## Bos taurus THBS2 (Thrombospondin-2) [F1N1W3]

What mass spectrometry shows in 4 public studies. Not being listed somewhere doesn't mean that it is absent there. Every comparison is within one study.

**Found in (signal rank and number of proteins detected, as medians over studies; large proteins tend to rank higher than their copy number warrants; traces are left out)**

- granulosa cells	#1900 of 4100 (1 study)
- cumulus cells	#1500 of 2100 (1 study)
- myoblasts	#3000 of 4800 (1 study)

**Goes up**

- TNFα/IL-6/sIL-6R cytokines vs untreated, in culture medium of knee articular cartilage explants from 1-2-week-old calves: 2.2-fold (n=3)
- mechanical injury vs uninjured, in culture medium of knee articular cartilage explants from 1-2-week-old calves: 3.5-fold (n=3)
- injury plus cytokines vs untreated, in culture medium of knee articular cartilage explants from 1-2-week-old calves: 6.3-fold (n=3)

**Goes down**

- dexamethasone vs untreated, in culture medium of knee articular cartilage explants from 1-2-week-old calves: 6.6-fold (n=3)
- dexamethasone vs none, both with cytokines, in culture medium of knee articular cartilage explants from 1-2-week-old calves: 34-fold (n=3)
- dexamethasone vs none, both after mechanical injury, in culture medium of knee articular cartilage explants from 1-2-week-old calves: 19-fold (n=3)
- dexamethasone vs none, both with injury plus cytokines, in culture medium of knee articular cartilage explants from 1-2-week-old calves: 39-fold (n=3)